psbC (Photosystem II CP43 reaction center protein), Triticum aestivum

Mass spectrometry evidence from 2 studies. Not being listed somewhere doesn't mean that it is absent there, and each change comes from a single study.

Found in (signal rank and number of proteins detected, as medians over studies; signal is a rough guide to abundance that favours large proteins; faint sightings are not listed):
  leaf: no. 42 of 4100 (1 study)

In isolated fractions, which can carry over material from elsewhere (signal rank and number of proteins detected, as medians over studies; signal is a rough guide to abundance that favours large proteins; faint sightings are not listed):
  leaf, chloroplasts: no. 84 of 550 (1 study)

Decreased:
  drought (20% PEG-6000, 8 days) vs control, in leaves of hydroponically grown wheat seedlings (cultivar Leningradskaya 6): 2.4x (n=3)